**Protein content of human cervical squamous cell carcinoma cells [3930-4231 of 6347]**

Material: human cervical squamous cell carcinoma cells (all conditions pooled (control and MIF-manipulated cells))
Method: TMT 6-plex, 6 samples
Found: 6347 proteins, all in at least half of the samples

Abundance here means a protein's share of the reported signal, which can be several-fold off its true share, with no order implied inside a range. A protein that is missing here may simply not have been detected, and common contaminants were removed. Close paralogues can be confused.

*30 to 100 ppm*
gene	protein
ACTR1B	Beta-centractin
ACTR5	Actin-related protein 5
ACTR6	Actin-related protein 6
ADIRF	Adipogenesis regulatory factor
AGO3	Protein argonaute-3
AGPAT5	1-acyl-sn-glycerol-3-phosphate acyltransferase epsilon
AKR1C2	Aldo-keto reductase family 1 member C2
ALG11	GDP-Man:Man(3)GlcNAc(2)-PP-Dol alpha-1,2-mannosyltransferase
ALG8	Dolichyl pyrophosphate Glc1Man9GlcNAc2 alpha-1,3-glucosyltransferase
AMACR	Alpha-methylacyl-CoA racemase
ANKRD54	Ankyrin repeat domain-containing protein 54
AP3M2	
ARB2A	Cotranscriptional regulator ARB2A
ARFGEF1	Brefeldin A-inhibited guanine nucleotide-exchange protein 1
ARL6	ADP-ribosylation factor-like protein 6
ARMC6	Armadillo repeat-containing protein 6
ARPP19	
ASL	Argininosuccinate lyase
ATG2B	Autophagy-related protein 2 homolog B
ATG4B	Cysteine protease ATG4B
ATP5F1E	ATP synthase F(1) complex subunit epsilon, mitochondrial
ATP7A	Copper-transporting ATPase 1
BABAM1	BRISC and BRCA1-A complex member 1
BARD1	BRCA1-associated RING domain protein 1
BDH2	Dehydrogenase/reductase SDR family member 6
BRK1	Protein BRICK1
BRWD1	Bromodomain and WD repeat-containing protein 1
C11orf98	Uncharacterized protein C11orf98
C2orf49	Ashwin
C8orf33	
CALD1	Caldesmon
CALU	Calumenin
CAMK1	Calcium/calmodulin-dependent protein kinase type 1
CAMK2D	
CANX	
CASP8	Caspase-8
CBR4	3-oxoacyl-[acyl-carrier-protein] reductase
CCDC137	
CCDC59	Thyroid transcription factor 1-associated protein 26
CCNH	
CCNT1	Cyclin-T1
CD2BP2	CD2 antigen cytoplasmic tail-binding protein 2
CDC34	Ubiquitin-conjugating enzyme E2 R1
CDIPT	
CDK16	Cyclin-dependent kinase 16
CDK19	Cyclin-dependent kinase 19
CDYL	Chromodomain Y-like protein
CENPI	
CEP97	Centrosomal protein of 97 kDa
CERS2	Ceramide synthase 2
CERS6	Ceramide synthase 6
CHAC2	Glutathione-specific gamma-glutamylcyclotransferase 2
CHCHD5	Coiled-coil-helix-coiled-coil-helix domain-containing protein 5
CHMP1A	Charged multivesicular body protein 1a
CHMP7	Charged multivesicular body protein 7
CKS1B	Cyclin-dependent kinases regulatory subunit 1
CLU	Clusterin
CMC4	Cx9C motif-containing protein 4
CNN3	Calponin-3
CNOT11	CCR4-NOT transcription complex subunit 11
CNOT6L	CCR4-NOT transcription complex subunit 6-like
COA6	Cytochrome c oxidase assembly factor 6 homolog
COL7A1	Collagen alpha-1(VII) chain
COMMD2	COMM domain-containing protein 2
COMMD6	COMM domain-containing protein 6
COMMD8	COMM domain-containing protein 8
COX15	Heme A synthase COX15
COX17	Cytochrome c oxidase copper chaperone
COX6C	Cytochrome c oxidase subunit 6C
CRBN	
CS	
CUTA	Protein CutA
DAG1	
DCAKD	Dephospho-CoA kinase domain-containing protein
DCTPP1	dCTP pyrophosphatase 1
DENND2D	DENN domain-containing protein 2D
DNA2	DNA replication ATP-dependent helicase/nuclease DNA2
DNAAF5	Dynein axonemal assembly factor 5
DNAJB2	DnaJ homolog subfamily B member 2
DNAJC16	DnaJ homolog subfamily C member 16
DPY30	Protein dpy-30 homolog
DR1	Protein Dr1
DRAP1	
ECSIT	Evolutionarily conserved signaling intermediate in Toll pathway, mitochondrial
EIF2AK4	eIF-2-alpha kinase GCN2
EIF4ENIF1	Eukaryotic translation initiation factor 4E transporter
ELMSAN1	
EPB41L5	Band 4.1-like protein 5
EPHB4	Ephrin type-B receptor 4
EXOSC4	Exosome complex component RRP41
FAM111A	Serine protease FAM111A
FAM114A1	Protein NOXP20
FAM20B	Glycosaminoglycan xylosylkinase
FAM76B	Protein FAM76B
FBXL12	F-box/LRR-repeat protein 12
FBXO45	F-box/SPRY domain-containing protein 1
FIP1L1	Pre-mRNA 3'-end-processing factor FIP1
FIS1	Mitochondrial fission 1 protein
FNDC3B	Fibronectin type III domain-containing protein 3B
FTSJ1	tRNA (cytidine(32)/guanosine(34)-2'-O)-methyltransferase
FXN	Frataxin, mitochondrial
FZD6	Frizzled-6
GABARAP	Gamma-aminobutyric acid receptor-associated protein
GAN	
GCA	Grancalcin
GCAT	2-amino-3-ketobutyrate coenzyme A ligase, mitochondrial
GCC1	GRIP and coiled-coil domain-containing protein 1
GDAP2	Ganglioside-induced differentiation-associated protein 2
GDPGP1	GDP-D-glucose phosphorylase 1
GNB1L	Guanine nucleotide-binding protein subunit beta-like protein 1
GNG10	Guanine nucleotide-binding protein G(I)/G(S)/G(O) subunit gamma-10
GPAT3	Glycerol-3-phosphate acyltransferase 3
GPX7	Glutathione peroxidase 7
GRIP1	Glutamate receptor-interacting protein 1
GSE1	Genetic suppressor element 1
GTF2F1	General transcription factor IIF subunit 1
H3C1	Histone H3.1
HAPSTR1	HUWE1-associated protein modifying stress responses 1
HAUS5	HAUS augmin-like complex subunit 5
HDAC6	Protein deacetylase HDAC6
HSDL1	Inactive hydroxysteroid dehydrogenase-like protein 1
HSPG2	Basement membrane-specific heparan sulfate proteoglycan core protein
IBA57	Iron-sulfur cluster assembly factor IBA57, mitochondrial
ICE2	Little elongation complex subunit 2
IFT81	Intraflagellar transport protein 81 homolog
IGF2BP3	Insulin-like growth factor 2 mRNA-binding protein 3
INTS12	Integrator complex subunit 12
IRGQ	Immunity-related GTPase family Q protein
ITM2B	
JADE3	Protein Jade-3
KDM4A	Lysine-specific demethylase 4A
KIDINS220	Kinase D-interacting substrate of 220 kDa
KIF1C	Kinesin-like protein KIF1C
LARP4	La-related protein 4
LDLRAP1	Low density lipoprotein receptor adapter protein 1
LIPA	Lysosomal acid lipase/cholesteryl ester hydrolase
LMBRD2	G-protein coupled receptor-associated protein LMBRD2
LPCAT3	Lysophospholipid acyltransferase 5
LSM12	
LSM14B	Protein LSM14 homolog B
MAP7	Ensconsin
MAPKAPK3	MAP kinase-activated protein kinase 3
MARK3	
MBD1	Methyl-CpG-binding domain protein 1
MCTP2	Multiple C2 and transmembrane domain-containing protein 2
MED30	Mediator of RNA polymerase II transcription subunit 30
MFSD10	Major facilitator superfamily domain-containing protein 10
MICAL3	[F-actin]-monooxygenase MICAL3
MIS12	Protein MIS12 homolog
MOB2	MOB kinase activator 2
MRPL41	Large ribosomal subunit protein mL41
MRPL42	
MRPL47	Large ribosomal subunit protein uL29m
MRPL48	Large ribosomal subunit protein mL48
MRPS18A	
MRPS6	Small ribosomal subunit protein bS6m
MSH3	DNA mismatch repair protein Msh3
MST1R	Macrophage-stimulating protein receptor
MTA3	Metastasis-associated protein MTA3
MTM1	Myotubularin
MTMR14	Phosphatidylinositol-3,5-bisphosphate 3-phosphatase MTMR14
MYD88	
NAA20	N-alpha-acetyltransferase 20
NCOR1	Nuclear receptor corepressor 1
NDUFB9	NADH dehydrogenase [ubiquinone] 1 beta subcomplex subunit 9
NELFE	Negative elongation factor E
NFATC2IP	NFATC2-interacting protein
NFU1	NFU1 iron-sulfur cluster scaffold homolog, mitochondrial
NLE1	Notchless protein homolog 1
NME1	Nucleoside diphosphate kinase A
NME7	Nucleoside diphosphate kinase homolog 7
NMT2	Glycylpeptide N-tetradecanoyltransferase 2
NOTCH2	Neurogenic locus notch homolog protein 2
NSUN4	5-cytosine rRNA methyltransferase NSUN4
NTHL1	Endonuclease III-like protein 1
NUP214	Nuclear pore complex protein Nup214
OXNAD1	
OXSM	3-oxoacyl-[acyl-carrier-protein] synthase, mitochondrial
P4HTM	Transmembrane prolyl 4-hydroxylase
PACSIN3	Protein kinase C and casein kinase substrate in neurons protein 3
PAIP2	Polyadenylate-binding protein-interacting protein 2
PALS1	Protein PALS1
PAWR	PRKC apoptosis WT1 regulator protein
PAXX	Protein PAXX
PCLAF	PCNA-associated factor
PDXP	Chronophin
PHF2	Lysine-specific demethylase PHF2
PHKA1	
PIGO	GPI ethanolamine phosphate transferase 3, catalytic subunit
PKN1	Serine/threonine-protein kinase N1
PLEC	Plectin
PLXNA1	Plexin-A1
POLR3B	DNA-directed RNA polymerase III subunit RPC2
POP7	Ribonuclease P protein subunit p20
PPIC	Peptidyl-prolyl cis-trans isomerase C
PPP2R2D	Serine/threonine-protein phosphatase 2A 55 kDa regulatory subunit B delta isoform
PPP4R3B	Serine/threonine-protein phosphatase 4 regulatory subunit 3B
PQBP1	Polyglutamine-binding protein 1
PRKCD	Protein kinase C delta type
PRSS21	Testisin
PRUNE1	Exopolyphosphatase PRUNE1
PTPRK	
RAB4A	Ras-related protein Rab-4A
RAB5B	Ras-related protein Rab-5B
RABL3	Rab-like protein 3
RAMAC	RNA guanine-N7 methyltransferase activating subunit
RBM45	RNA-binding protein 45
RBMS1	RNA-binding motif, single-stranded-interacting protein 1
RBMXL1	RNA binding motif protein, X-linked-like-1
RBSN	Rabenosyn-5
RBX1	E3 ubiquitin-protein ligase RBX1
RCHY1	RING finger and CHY zinc finger domain-containing protein 1
REEP3	Receptor expression-enhancing protein 3
RNASEH1	Ribonuclease H1
RNF2	E3 ubiquitin-protein ligase RING2
RP9	Retinitis pigmentosa 9 protein
RPP40	Ribonuclease P protein subunit p40
RPS27	
RPTOR	Regulatory-associated protein of mTOR
RPUSD2	Pseudouridylate synthase RPUSD2
RTF2	
SAMD4B	Protein Smaug homolog 2
SCAF1	Splicing factor, arginine/serine-rich 19
SEL1L3	Protein sel-1 homolog 3
SH3PXD2B	SH3 and PX domain-containing protein 2B
SIN3B	Paired amphipathic helix protein Sin3b
SLC25A15	Mitochondrial ornithine transporter 1
SLC25A6	ADP/ATP translocase 3
SLC33A1	Acetyl-coenzyme A transporter 1
SLX9	Ribosome biogenesis protein SLX9 homolog
SMAD5	Mothers against decapentaplegic homolog 5
SNRPF	Small nuclear ribonucleoprotein F
SNTB1	Beta-1-syntrophin
SNX33	Sorting nexin-33
SPINT2	Kunitz-type protease inhibitor 2
SPRYD7	SPRY domain-containing protein 7
SS18	Protein SSXT
STAM2	Signal transducing adapter molecule 2
STAT5A	Signal transducer and activator of transcription 5A
STK4	Serine/threonine-protein kinase 4
STON2	
STRN3	Striatin-3
STX10	Syntaxin-10
SYNGR2	Synaptogyrin-2
SYNJ2	Synaptojanin-2
TAF6L	TAF6-like RNA polymerase II p300/CBP-associated factor-associated factor 65 kDa subunit 6L
TAF7	Transcription initiation factor TFIID subunit 7
TANC1	Protein TANC1
TARBP1	tRNA (guanosine(18)-2'-O)-methyltransferase TARBP1
TARBP2	RISC-loading complex subunit TARBP2
TAX1BP3	Tax1-binding protein 3
TBP	TATA-box-binding protein
TCEA3	Transcription elongation factor A protein 3
TDRD7	Tudor domain-containing protein 7
TFAP2A	
TGOLN2	
TIMM10B	Mitochondrial import inner membrane translocase subunit Tim10 B
TIMM8A	Mitochondrial import inner membrane translocase subunit Tim8 A
TIPRL	TIP41-like protein
TLCD4	TLC domain-containing protein 4
TMEM126A	Transmembrane protein 126A
TMEM263	Transmembrane protein 263
TNS4	Tensin-4
TOMM20	Mitochondrial import receptor subunit TOM20 homolog
TOP3B	DNA topoisomerase 3-beta-1
TRAPPC5	Trafficking protein particle complex subunit 5
TRIAP1	TP53-regulated inhibitor of apoptosis 1
TRIP4	Activating signal cointegrator 1
TRMT112	Multifunctional methyltransferase subunit TRM112-like protein
TRMT61B	tRNA (adenine(58)-N(1))-methyltransferase, mitochondrial
TRNAU1AP	tRNA selenocysteine 1-associated protein 1
TRUB1	Pseudouridylate synthase TRUB1
TSC1	
TSC22D4	TSC22 domain family protein 4
TSPO	Translocator protein
TSPYL1	Testis-specific Y-encoded-like protein 1
TTC27	Tetratricopeptide repeat protein 27
TXNIP	Thioredoxin-interacting protein
UBR3	E3 ubiquitin-protein ligase UBR3
UBXN1	UBX domain-containing protein 1
UCKL1	Uridine-cytidine kinase-like 1
UIMC1	BRCA1-A complex subunit RAP80
UQCR10	Cytochrome b-c1 complex subunit 9
UQCRH	Cytochrome b-c1 complex subunit 6, mitochondrial
USP28	Ubiquitin carboxyl-terminal hydrolase 28
USP32	Ubiquitin carboxyl-terminal hydrolase 32
USP4	Ubiquitin carboxyl-terminal hydrolase 4
UXT	Protein UXT
WASHC3	WASH complex subunit 3
WBP2	WW domain-binding protein 2
WDR7	WD repeat-containing protein 7
WDR73	Integrator complex assembly factor WDR73
YIPF6	Protein YIPF6
YJU2	Splicing factor YJU2
YPEL5	Protein yippee-like 5
YTHDF3	
ZBTB7B	Zinc finger and BTB domain-containing protein 7B
ZHX2	Zinc fingers and homeoboxes protein 2
ZNF346	
ZNF384	Zinc finger protein 384
ZNF592	Zinc finger protein 592
ZNRD2	Protein ZNRD2